# Proteins in extracellular vesicles released by healthy human skin fibroblasts (rows 1–258 of 517)

Primary fibroblasts were grown from skin biopsies of healthy children, who served as controls in a study of collagen VI-related muscular dystrophy. Cells spent their last 48 hours in serum-free medium, and extracellular vesicles were collected from the conditioned medium by differential centrifugation ending in a 100,000 g ultracentrifugation pellet. This pellet holds a mixture of exosomes and other small vesicles rather than a single purified vesicle type. Collagen VI is a microfibrillar collagen that fibroblasts deposit into the extracellular matrix.

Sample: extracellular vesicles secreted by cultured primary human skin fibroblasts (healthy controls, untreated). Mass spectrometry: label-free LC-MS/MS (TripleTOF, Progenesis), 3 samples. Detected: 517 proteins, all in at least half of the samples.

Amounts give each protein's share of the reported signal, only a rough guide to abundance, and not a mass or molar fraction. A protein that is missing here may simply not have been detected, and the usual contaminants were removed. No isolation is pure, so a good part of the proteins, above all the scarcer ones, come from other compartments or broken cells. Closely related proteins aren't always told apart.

Annexin A2 (ANXA2) [P07355]: 6%, known location: secreted and extracellular space; Collagen alpha-1(I) chain (COL1A1) [P02452]: 5.9%, known location: secreted and extracellular space; Collagen alpha-3(VI) chain (COL6A3) [P12111]: 4.3%, known location: secreted and extracellular space; Collagen alpha-2(I) chain (COL1A2) [P08123]: 3.5%, known location: secreted and extracellular space; Basement membrane-specific heparan sulfate proteoglycan core protein (HSPG2) [P98160]: 2.3%, known location: secreted and extracellular space; Annexin A5 (ANXA5) [P08758]: 2.1%; Collagen alpha-1(XII) chain (COL12A1) [Q99715]: 2%, known location: secreted and extracellular space; Actin, cytoplasmic 1 (ACTB/ACTG1/POTEE/…) [P60709]: 1.9%, known location: cytoplasm and cytoskeleton; Annexin A6 (ANXA6) [P08133]: 1.8%, known location: cytoplasm and melanosome.
Aminopeptidase N (ANPEP) [P15144]: 1.7%, known location: cell membrane; Neuroblast differentiation-associated protein AHNAK (AHNAK) [Q09666]: 1.7%, known location: nucleus; Histone H4 (H4C1) [P62805]: 1.6%, known location: nucleus and chromosome; Lactadherin (MFGE8) [Q08431]: 1.5%, known location: membrane and secreted; Histone H2AX (H2AX/H2AC1/H2AC4/…) [P16104]: 1.5%, known location: nucleus and chromosome; Vimentin (VIM/KRT86/KRT83/…) [P08670]: 1.4%, known location: cytoplasm and cytoskeleton; Collagen alpha-1(VI) chain (COL6A1) [P12109]: 1.4%, known location: secreted and extracellular space; Fibronectin (FN1) [P02751]: 1.2%, known location: secreted and extracellular space; Transforming growth factor-beta-induced protein ig-h3 (TGFBI) [Q15582]: 1%, known location: secreted and extracellular space.
Glyceraldehyde-3-phosphate dehydrogenase (GAPDH) [P04406]: 0.98%, known location: cytoplasm and cytosol; Collagen alpha-1(III) chain (COL3A1) [P02461]: 0.93%, known location: secreted and extracellular space; Elongation factor 1-alpha 1 (EEF1A1/EEF1A1P5) [P68104]: 0.82%, known location: cytoplasm and nucleus; Pyruvate kinase PKM (PKM) [P14618]: 0.78%, known location: cytoplasm and nucleus; Annexin A1 (ANXA1) [P04083]: 0.78%, known location: nucleus and cytoplasm; Actin, alpha cardiac muscle 1 (ACTC1/ACTA2/ACTG2/…) [P68032]: 0.67%, known location: cytoplasm and cytoskeleton; Polyubiquitin-B (UBB/UBC/RPS27A/…) [P0CG47]: 0.65%, known location: cytoplasm and nucleus; Thrombospondin-1 (THBS1) [P07996]: 0.55%, known location: secreted and cell surface; Thy-1 membrane glycoprotein (THY1) [P04216]: 0.54%, known location: cell membrane.
Heat shock cognate 71 kDa protein (HSPA8) [P11142]: 0.54%, known location: cytoplasm and melanosome; Collagen alpha-2(VI) chain (COL6A2) [P12110]: 0.54%, known location: secreted and extracellular space; Band 4.1-like protein 2 (EPB41L2) [O43491]: 0.5%, known location: cytoplasm and cytoskeleton; ATP synthase F(1) complex subunit beta, mitochondrial (ATP5F1B) [P06576]: 0.5%, known location: mitochondrion; EGF-like repeat and discoidin I-like domain-containing protein 3 (EDIL3) [O43854]: 0.48%, known location: secreted; ATP synthase F(1) complex subunit alpha, mitochondrial (ATP5F1A/SERPINA3) [P25705]: 0.43%, known location: mitochondrion and cell membrane; Filamin-A (FLNA) [P21333]: 0.43%, known location: cytoplasm and cell cortex; Glia-derived nexin (SERPINE2) [P07093]: 0.41%, known location: secreted and extracellular space; Dihydropyrimidinase-related protein 3 (DPYSL3) [Q14195]: 0.41%, known location: cytoplasm and cell projection.
5'-nucleotidase (NT5E) [P21589]: 0.41%, known location: cell membrane; Fermitin family homolog 2 (FERMT2) [Q96AC1]: 0.38%, known location: cytoplasm and cell cortex; Myosin-9 (MYH9) [P35579]: 0.33%, known location: cytoplasm and cytoskeleton; Integrin beta-1 (ITGB1) [P05556]: 0.32%, known location: cell membrane and cell projection; Sodium/potassium-transporting ATPase subunit alpha-1 (ATP1A1) [P05023]: 0.32%, known location: cell membrane and basolateral cell membrane; Protein S100-A10 (S100A10) [P60903]: 0.31%; Plectin (PLEC) [Q15149]: 0.3%, known location: cytoplasm and cytoskeleton; Cofilin-1 (CFL1) [P23528]: 0.3%, known location: nucleus and cytoplasm; Septin-9 (SEPTIN9) [Q9UHD8]: 0.3%, known location: cytoplasm and cytoskeleton.
Procollagen C-endopeptidase enhancer 1 (PCOLCE) [Q15113]: 0.3%, known location: secreted; Histone H1.3 (H1-3/H1-4/H1-2) [P16402]: 0.28%, known location: nucleus and chromosome; Major vault protein (MVP) [Q14764]: 0.27%, known location: cytoplasm and nucleus; CD44 antigen (CD44) [P16070]: 0.26%, known location: cell membrane and cell projection; Alpha-enolase (ENO1) [P06733]: 0.26%, known location: cytoplasm and cell membrane; Calnexin (CANX) [P27824]: 0.26%, known location: endoplasmic reticulum and mitochondrion; 72 kDa type IV collagenase (MMP2) [P08253]: 0.25%, known location: secreted and extracellular space; Moesin (MSN) [P26038]: 0.25%, known location: cell membrane and cytoplasm; Peptidyl-prolyl cis-trans isomerase A (PPIA) [P62937]: 0.24%, known location: cytoplasm and secreted.
Serine/threonine-protein kinase TAO1 (TAOK1/TAOK3) [Q7L7X3]: 0.24%, known location: cytoplasm; Myristoylated alanine-rich C-kinase substrate (MARCKS) [P29966]: 0.23%, known location: cell membrane and cytoplasm; Histone H1.5 (H1-5) [P16401]: 0.23%, known location: nucleus and chromosome; ADP/ATP translocase 4 (SLC25A31/SLC25A5/SLC25A4/…) [Q9H0C2]: 0.22%, known location: mitochondrion and membrane; Integrin alpha-3 (ITGA3) [P26006]: 0.22%, known location: cell membrane and cell projection; Profilin-1 (PFN1) [P07737]: 0.22%, known location: cytoplasm and cytoskeleton; Monocarboxylate transporter 1 (SLC16A1) [P53985]: 0.22%, known location: cell membrane and basolateral cell membrane; CD81 antigen (CD81) [P60033]: 0.21%, known location: cell membrane and basolateral cell membrane; Myoferlin (MYOF) [Q9NZM1]: 0.21%, known location: cell membrane and nucleus.
Electron transfer flavoprotein subunit alpha, mitochondrial (ETFA) [P13804]: 0.2%, known location: mitochondrion; Collagen alpha-1(V) chain (COL5A1) [P20908]: 0.19%, known location: secreted and extracellular space; Neutral amino acid transporter B(0) (SLC1A5) [Q15758]: 0.19%, known location: cell membrane and melanosome; Elongation factor 2 (EEF2) [P13639]: 0.19%, known location: cytoplasm and nucleus; Ras GTPase-activating-like protein IQGAP1 (IQGAP1) [P46940]: 0.18%, known location: cell membrane and nucleus; Glycerol-3-phosphate dehydrogenase [NAD(+)], cytoplasmic (GPD1) [P21695]: 0.18%, known location: cytoplasm; Filamin-C (FLNC) [Q14315]: 0.17%, known location: cytoplasm and membrane; Galectin-1 (LGALS1) [P09382]: 0.17%, known location: secreted and extracellular space; StAR-related lipid transfer protein 9 (STARD9) [Q9P2P6]: 0.17%, known location: cytoplasm and cytoskeleton.
Amino acid transporter heavy chain SLC3A2 (SLC3A2) [P08195]: 0.16%, known location: apical cell membrane and cell membrane; Centromere-associated protein E (CENPE) [Q02224]: 0.16%, known location: chromosome and centromere; Protein S100-A11 (S100A11) [P31949]: 0.16%, known location: cytoplasm and nucleus; Talin-1 (TLN1) [Q9Y490]: 0.15%, known location: cell projection and ruffle membrane; Serpin H1 (SERPINH1) [P50454]: 0.15%, known location: endoplasmic reticulum; Ankycorbin (RAI14) [Q9P0K7]: 0.15%, known location: cytoplasm and cytoskeleton; Guanine nucleotide-binding protein G(i) subunit alpha-2 (GNAI2/GNAI1) [P04899]: 0.15%, known location: cytoplasm and cytoskeleton; Cell surface glycoprotein MUC18 (MCAM) [P43121]: 0.15%, known location: membrane; V-type proton ATPase subunit B, kidney isoform (ATP6V1B1/ATP6V1B2) [P15313]: 0.15%, known location: apical cell membrane and basolateral cell membrane.
Polycomb protein SCMH1 (SCMH1/EBAG9) [Q96GD3]: 0.14%, known location: nucleus; BAH and coiled-coil domain-containing protein 1 (BAHCC1) [Q9P281]: 0.14%; Basigin (BSG) [P35613]: 0.14%, known location: melanosome and cell membrane; Decorin (DCN) [P07585]: 0.14%, known location: secreted and extracellular space; Annexin A4 (ANXA4) [P09525]: 0.14%, known location: zymogen granule membrane; Tubulin beta chain (TUBB) [P07437]: 0.14%, known location: cytoplasm and cytoskeleton; Doublecortin domain-containing protein 1 (DCDC1) [M0R2J8]: 0.14%, known location: midbody and midbody ring; Histone H2B type 1-K (H2BC12/H2BC12L/H2BC5/…) [O60814]: 0.14%, known location: nucleus and chromosome; Brain acid soluble protein 1 (BASP1) [P80723]: 0.14%, known location: cell membrane and cell projection.
Annexin A11 (ANXA11) [P50995]: 0.14%, known location: cytoplasm and melanosome; Chondroitin sulfate proteoglycan 4 (CSPG4) [Q6UVK1]: 0.13%, known location: cell membrane and apical cell membrane; Endoplasmic reticulum chaperone BiP (HSPA5) [P11021]: 0.13%, known location: endoplasmic reticulum and melanosome; L-lactate dehydrogenase A chain (LDHA) [P00338]: 0.13%, known location: cytoplasm; 14-3-3 protein zeta/delta (YWHAZ) [P63104]: 0.13%, known location: cytoplasm and melanosome; Myosin light polypeptide 6 (MYL6/MYL6B) [P60660]: 0.12%; Staphylococcal nuclease domain-containing protein 1 (SND1) [Q7KZF4]: 0.12%, known location: cytoplasm and nucleus; Fructose-bisphosphate aldolase A (ALDOA) [P04075]: 0.12%, known location: cytoplasm and myofibril; Lysyl oxidase homolog 2 (LOXL2) [Q9Y4K0]: 0.12%, known location: secreted and extracellular space.
T-complex protein 1 subunit zeta (CCT6A) [P40227]: 0.11%, known location: cytoplasm; Phosphoglycerate kinase 1 (PGK1/PGK2) [P00558]: 0.11%, known location: cytoplasm and cytosol; Histidine decarboxylase (HDC) [P19113]: 0.11%; Histone H3.1 (H3C1/H3-3A/H3-4/…) [P68431]: 0.11%, known location: nucleus and chromosome; Dynein axonemal assembly factor 9 (DNAAF9) [Q5TEA3]: 0.1%; EMILIN-1 (EMILIN1) [Q9Y6C2]: 0.1%, known location: secreted and extracellular space; Calmodulin-1 (CALM1/CALM2/CALM3) [P0DP23]: 0.1%, known location: cytoplasm and cytoskeleton; Fatty acid synthase (FASN) [P49327]: 0.1%, known location: cytoplasm and melanosome; Neural cell adhesion molecule 1 (NCAM1) [P13591]: 0.1%, known location: cell membrane and secreted.
Serine protease HTRA1 (HTRA1) [Q92743]: 0.1%, known location: cell membrane and secreted; Gelsolin (GSN) [P06396]: 0.098%, known location: cytoplasm and cytoskeleton; Golgi-associated plant pathogenesis-related protein 1 (GLIPR2) [Q9H4G4]: 0.097%, known location: Golgi; Transgelin (TAGLN) [Q01995]: 0.095%, known location: cytoplasm; Ras-related protein Rab-11B (RAB11B/RAB11A) [Q15907]: 0.095%, known location: recycling endosome membrane and cytoplasmic vesicle; Insulin-like growth factor-binding protein 3 (IGFBP3) [P17936]: 0.094%, known location: secreted and nucleus; Glycogenin-1 (GYG1) [P46976]: 0.093%, known location: cytoplasm and nucleus; Small ribosomal subunit protein uS13 (RPS18) [P62269]: 0.093%, known location: cytoplasm; Tropomyosin alpha-1 chain (TPM1) [P09493]: 0.093%, known location: cytoplasm and cytoskeleton.
Platelet-derived growth factor receptor beta (PDGFRB/PDGFRA) [P09619]: 0.092%, known location: cell membrane and cytoplasmic vesicle; Alpha-actinin-4 (ACTN4) [O43707]: 0.092%, known location: nucleus and cytoplasm; Lumican (LUM) [P51884]: 0.091%, known location: secreted and extracellular space; WD repeat-containing protein 1 (WDR1) [O75083]: 0.09%, known location: cytoplasm and cytoskeleton; Myosin-8 (MYH8/MYH3) [P13535]: 0.09%, known location: cytoplasm and myofibril; CD59 glycoprotein (CD59) [P13987]: 0.089%, known location: cell membrane and secreted; Rab GDP dissociation inhibitor beta (GDI2/GDI1) [P50395]: 0.088%, known location: cytoplasm and membrane; Large ribosomal subunit protein eL8 (RPL7A) [P62424]: 0.086%, known location: cytoplasm; Acylamino-acid-releasing enzyme (APEH) [P13798]: 0.086%, known location: cytoplasm.
EH domain-containing protein 4 (EHD4) [Q9H223]: 0.084%, known location: early endosome membrane and recycling endosome membrane; DnaJ homolog subfamily C member 18 (DNAJC18) [Q9H819]: 0.084%, known location: endoplasmic reticulum; Titin (TTN) [Q8WZ42]: 0.082%, known location: cytoplasm and nucleus; Protein S100-A6 (S100A6) [P06703]: 0.079%, known location: nucleus and cytoplasm; CD63 antigen (CD63) [P08962]: 0.078%, known location: cell membrane and lysosome; Ras-related protein Rab-7a (RAB7A) [P51149]: 0.078%, known location: cytoplasmic vesicle and phagosome membrane; CYFIP-related Rac1 interactor B (CYRIB/CYRIA) [Q9NUQ9]: 0.077%, known location: membrane and mitochondrion; Unconventional myosin-Ic (MYO1C) [O00159]: 0.077%, known location: cytoplasm and nucleus; Protein strawberry notch homolog 2 (SBNO2) [Q9Y2G9]: 0.076%.
Laminin subunit gamma-1 (LAMC1) [P11047]: 0.076%, known location: secreted and extracellular space; Plasma membrane calcium-transporting ATPase 4 (ATP2B4) [P23634]: 0.076%, known location: cell membrane and cell projection; Versican core protein (VCAN) [P13611]: 0.073%, known location: secreted and extracellular space; Small ribosomal subunit protein uS11 (RPS14) [P62263]: 0.071%, known location: cytoplasm and nucleus; Programmed cell death 6-interacting protein (PDCD6IP) [Q8WUM4]: 0.071%, known location: cytoplasm and cytosol; Unconventional myosin-Ib (MYO1B) [O43795]: 0.07%; Peroxiredoxin-1 (PRDX1) [Q06830]: 0.07%, known location: cytoplasm and melanosome; Large ribosomal subunit protein uL14 (RPL23) [P62829]: 0.069%, known location: cytoplasm; Inactive tyrosine-protein kinase 7 (PTK7) [Q13308]: 0.067%, known location: membrane and cell junction.
Catenin alpha-1 (CTNNA1) [P35221]: 0.066%, known location: cytoplasm and cytoskeleton; Clathrin heavy chain 1 (CLTC) [Q00610]: 0.066%, known location: cytoplasmic vesicle membrane and membrane; Tubulin beta-6 chain (TUBB6) [Q9BUF5]: 0.066%, known location: cytoplasm and cytoskeleton; Phosphoglycerate mutase 1 (PGAM1/PGAM2/PGAM4) [P18669]: 0.066%; ATP-citrate synthase (ACLY) [P53396]: 0.066%, known location: cytoplasm and cytosol; Metalloproteinase inhibitor 1 (TIMP1) [P01033]: 0.065%, known location: secreted; Ras-related C3 botulinum toxin substrate 1 (RAC1/RAC3/RAC2) [P63000]: 0.065%, known location: cell membrane and melanosome; Stomatin (STOM) [P27105]: 0.065%, known location: cell membrane and cytoplasm; 14-3-3 protein beta/alpha (YWHAB) [P31946]: 0.065%, known location: cytoplasm and melanosome.
Heat shock protein beta-1 (HSPB1) [P04792]: 0.064%, known location: cytoplasm and nucleus; Vinculin (VCL) [P18206]: 0.064%, known location: cell membrane and cell junction; Glutathione S-transferase P (GSTP1) [P09211]: 0.064%, known location: cytoplasm and mitochondrion; Small ribosomal subunit protein uS15 (RPS13) [P62277]: 0.064%, known location: cytoplasm and nucleus; Heat shock-related 70 kDa protein 2 (HSPA2) [P54652]: 0.063%, known location: cytoplasm and cytoskeleton; Ras-related protein Rap-1b (RAP1B/RAP1BL) [P61224]: 0.062%, known location: cell membrane and cytoplasm; Caveolin-1 (CAV1/CAV3) [Q03135]: 0.062%, known location: Golgi and cell membrane; Lysosome-associated membrane glycoprotein 1 (LAMP1) [P11279]: 0.06%, known location: lysosome and endosome membrane; HLA class II histocompatibility antigen, DR alpha chain (HLA-DRA/HLA-DQA2) [P01903]: 0.06%, known location: cell membrane and endoplasmic reticulum.
14-3-3 protein eta (YWHAH) [Q04917]: 0.059%; Catenin beta-1 (CTNNB1) [P35222]: 0.059%, known location: cytoplasm and nucleus; Small ribosomal subunit protein uS17 (RPS11) [P62280]: 0.059%, known location: cytoplasm and nucleus; Laminin subunit alpha-4 (LAMA4) [Q16363]: 0.059%, known location: secreted and extracellular space; Small ribosomal subunit protein eS24 (RPS24) [P62847]: 0.057%, known location: cytoplasm and nucleus; Heat shock protein HSP 90-alpha (HSP90AA1) [P07900]: 0.057%, known location: nucleus and cytoplasm; CD109 antigen (CD109) [Q6YHK3]: 0.057%, known location: cell membrane; Nucleolin (NCL) [P19338]: 0.057%, known location: nucleus and nucleolus; Prolyl endopeptidase FAP (FAP) [Q12884]: 0.057%, known location: cell surface and cell membrane.
Collagen alpha-2(V) chain (COL5A2) [P05997]: 0.057%, known location: secreted and extracellular space; Small ribosomal subunit protein uS5 (RPS2) [P15880]: 0.056%, known location: cytoplasm and nucleus; Transketolase (TKT) [P29401]: 0.056%; Transmembrane protein 119 (TMEM119) [Q4V9L6]: 0.055%, known location: cell membrane and cytoplasm; Triosephosphate isomerase (TPI1) [P60174]: 0.054%, known location: cytoplasm; Exportin-5 (XPO5) [Q9HAV4]: 0.054%, seen in 2 of 3, known location: nucleus and cytoplasm; NADH dehydrogenase [ubiquinone] flavoprotein 1, mitochondrial (NDUFV1) [P49821]: 0.054%, known location: mitochondrion; BAG family molecular chaperone regulator 2 (BAG2) [O95816]: 0.053%; Thioredoxin (TXN) [P10599]: 0.053%, known location: nucleus and cytoplasm.
Guanine nucleotide-binding protein G(I)/G(S)/G(O) subunit gamma-12 (GNG12) [Q9UBI6]: 0.053%, known location: cell membrane; Guanine nucleotide-binding protein G(I)/G(S)/G(T) subunit beta-1 (GNB1) [P62873]: 0.052%; Matrix-remodeling-associated protein 5 (MXRA5) [Q9NR99]: 0.052%, known location: secreted; Spectrin alpha chain, non-erythrocytic 1 (SPTAN1) [Q13813]: 0.052%, known location: cytoplasm and cytoskeleton; Peroxiredoxin-6 (PRDX6) [P30041]: 0.052%, known location: cytoplasm and lysosome; Caveolae-associated protein 1 (CAVIN1) [Q6NZI2]: 0.052%, known location: membrane and caveola; Integrin alpha-V (ITGAV) [P06756]: 0.051%, known location: cell membrane and cell junction; Chloride intracellular channel protein 1 (CLIC1/ARPC1A) [O00299]: 0.051%, known location: nucleus and cytoplasm; 3',5'-cyclic-AMP phosphodiesterase 4D (PDE4D) [Q08499]: 0.05%, known location: apical cell membrane and cytoplasm.
Delta-sarcoglycan (SGCD) [Q92629]: 0.05%, known location: cell membrane and sarcolemma; Serine/arginine-rich splicing factor 4 (SRSF4/SRSF5/SRSF6) [Q08170]: 0.049%, known location: nucleus; F-actin-capping protein subunit alpha-1 (CAPZA1/CAPZA2) [P52907]: 0.048%, known location: cytoplasm and cytoskeleton; Fibulin-1 (FBLN1) [P23142]: 0.047%, known location: secreted and extracellular space; Prelamin-A/C (LMNA) [P02545]: 0.047%, known location: nucleus and nucleoplasm; Small ribosomal subunit protein eS8 (RPS8) [P62241]: 0.047%, known location: cytoplasm and membrane; Chloride intracellular channel protein 4 (CLIC4) [Q9Y696]: 0.047%, known location: cytoplasm and cytoskeleton; Small ribosomal subunit protein uS9 (RPS16) [P62249]: 0.047%, known location: cytoplasm and nucleus; Cytoplasmic dynein 1 heavy chain 1 (DYNC1H1) [Q14204]: 0.046%, known location: cytoplasm and cytoskeleton.
Small ribosomal subunit protein uS4 (RPS9) [P46781]: 0.046%, known location: cytoplasm and nucleus; Rho GTPase-activating protein 42 (ARHGAP42) [A6NI28]: 0.046%; Signal transducing adapter molecule 1 (STAM) [Q92783]: 0.046%, known location: cytoplasm and early endosome membrane; Spectrin beta chain, non-erythrocytic 1 (SPTBN1) [Q01082]: 0.045%, known location: cytoplasm and cytoskeleton; Large ribosomal subunit protein eL24 (RPL24) [P83731]: 0.044%, known location: cytoplasm; Prolow-density lipoprotein receptor-related protein 1 (LRP1) [Q07954]: 0.044%, known location: cell membrane and membrane; Integrin alpha-11 (ITGA11) [Q9UKX5]: 0.043%, known location: membrane; Syntenin-1 (SDCBP) [O00560]: 0.043%, known location: cell junction and focal adhesion; Guanine nucleotide-binding protein subunit alpha-13 (GNA13) [Q14344]: 0.043%, known location: cell membrane and melanosome.
14-3-3 protein epsilon (YWHAE) [P62258]: 0.043%, known location: nucleus and cytoplasm; Coiled-coil domain-containing protein 80 (CCDC80) [Q76M96]: 0.042%, known location: secreted and extracellular space; Pleckstrin homology domain-containing family H member 3 (PLEKHH3) [Q7Z736]: 0.042%; Integrin alpha-2 (ITGA2) [P17301]: 0.042%, known location: membrane; Elongation factor Tu, mitochondrial (TUFM) [P49411]: 0.041%, known location: mitochondrion; Myosin-binding protein C, cardiac-type (MYBPC3) [Q14896]: 0.04%; Lysosome membrane protein 2 (SCARB2) [Q14108]: 0.04%, known location: lysosome; Transitional endoplasmic reticulum ATPase (VCP/PEX1/KATNAL2) [P55072]: 0.039%, known location: cytoplasm and cytosol; 2',3'-cyclic-nucleotide 3'-phosphodiesterase (CNP) [P09543]: 0.039%, known location: membrane and melanosome.
Heat shock protein HSP 90-beta (HSP90AB1) [P08238]: 0.039%, known location: cytoplasm and melanosome; Protein S100-A4 (S100A4) [P26447]: 0.038%, known location: secreted and nucleus; Ribonuclease inhibitor (RNH1) [P13489]: 0.037%, known location: cytoplasm and nucleus; Small ribosomal subunit protein eS6 (RPS6) [P62753]: 0.037%, known location: cytoplasm and nucleus; Coiled-coil domain-containing protein 7 (CCDC7) [Q96M83]: 0.037%; S-adenosylmethionine synthase isoform type-2 (MAT2A) [P31153]: 0.037%, seen in 2 of 3; Integrin alpha-4 (ITGA4) [P13612]: 0.037%, known location: membrane; Transgelin-2 (TAGLN2) [P37802]: 0.036%; D-3-phosphoglycerate dehydrogenase (PHGDH) [O43175]: 0.036%.
Ras-related protein Ral-A (RALA/RALB) [P11233]: 0.036%, known location: cell membrane and cleavage furrow; Leukocyte surface antigen CD47 (CD47) [Q08722]: 0.036%, known location: cell membrane; Large ribosomal subunit protein eL14 (RPL14) [P50914]: 0.036%, known location: cytoplasm; Fascin (FSCN1) [Q16658]: 0.036%, known location: cytoplasm and cytosol; Serine/threonine-protein kinase MRCK alpha (CDC42BPA/CDC42BPB) [Q5VT25]: 0.036%, known location: cytoplasm and cell projection; Interleukin-1 receptor-associated kinase 1 (IRAK1) [P51617]: 0.036%, known location: cytoplasm and nucleus; Ras-related protein Rab-23 (RAB23) [Q9ULC3]: 0.036%, known location: cell membrane and cytoplasm; SPARC (SPARC) [P09486]: 0.035%, known location: secreted and extracellular space; Small ribosomal subunit protein uS2 (RPSA) [P08865]: 0.035%, known location: cell membrane and cytoplasm.
Large ribosomal subunit protein eL6 (RPL6) [Q02878]: 0.034%, known location: cytoplasm and cytosol; Neprilysin (MME) [P08473]: 0.034%, known location: cell membrane; Large ribosomal subunit protein eL27 (RPL27) [P61353]: 0.034%, known location: cytoplasm and cytosol; Ras-related protein Rab-2A (RAB2A/RAB2B) [P61019]: 0.034%, known location: endoplasmic reticulum and melanosome; Biglycan (BGN) [P21810]: 0.034%, known location: secreted and extracellular space; Synaptic vesicle membrane protein VAT-1 homolog (VAT1) [Q99536]: 0.034%, known location: cytoplasm and mitochondrion; Alpha-actinin-1 (ACTN1) [P12814]: 0.033%, known location: cytoplasm and cytoskeleton; TRIO and F-actin-binding protein (TRIOBP) [Q9H2D6]: 0.032%, known location: nucleus and cytoplasm; DNA-directed RNA polymerase II subunit RPB1 (POLR2A) [P24928]: 0.032%, known location: nucleus and cytoplasm.
Nucleophosmin (NPM1) [P06748]: 0.032%, known location: nucleus and nucleolus; Merlin (NF2) [P35240]: 0.032%, known location: cell projection and filopodium membrane; Interstitial collagenase (MMP1) [P03956]: 0.032%, known location: secreted and extracellular space; Large ribosomal subunit protein uL4 (RPL4) [P36578]: 0.031%, known location: cytoplasm; Beta-2-microglobulin (B2M) [P61769]: 0.031%, known location: secreted and cell surface; Tubulin beta-4B chain (TUBB4B/TUBB4A/TUBB8) [P68371]: 0.031%, known location: cytoplasm and cytoskeleton; FERM, ARHGEF and pleckstrin domain-containing protein 1 (FARP1) [Q9Y4F1]: 0.031%, known location: cell membrane and synapse; Heterogeneous nuclear ribonucleoproteins C1/C2 (HNRNPC/HNRNPCL2/HNRNPCL3/…) [P07910]: 0.031%, known location: nucleus; ADP-ribosylation factor 3 (ARF3/ARF1) [P61204]: 0.031%, known location: Golgi and cytoplasm.
NAD(P)H dehydrogenase [quinone] 1 (NQO1) [P15559]: 0.03%, known location: cytoplasm and cytosol; Latent-transforming growth factor beta-binding protein 2 (LTBP2) [Q14767]: 0.03%, known location: secreted and extracellular space; Protein disulfide-isomerase (P4HB) [P07237]: 0.029%, known location: endoplasmic reticulum and melanosome; Reticulon-4 (RTN4) [Q9NQC3]: 0.029%, known location: endoplasmic reticulum and cell membrane; Utrophin (UTRN) [P46939]: 0.029%, known location: postsynaptic cell membrane and cytoplasm; Rotatin (RTTN) [Q86VV8]: 0.029%, known location: cytoplasm and cytoskeleton.

Values are each protein's share of the total measured intensity, not absolute amounts. Annexins A2, A5 and A6, lactadherin (MFGE8), aminopeptidase N, 5'-nucleotidase and Thy-1 are typical of fibroblast-derived vesicle membranes. Fibrillar collagens I and III, collagen VI and XII chains, fibronectin and perlecan rank high, which suggests that matrix material co-pellets with the vesicles in this crude ultracentrifugation fraction. Histones are also present.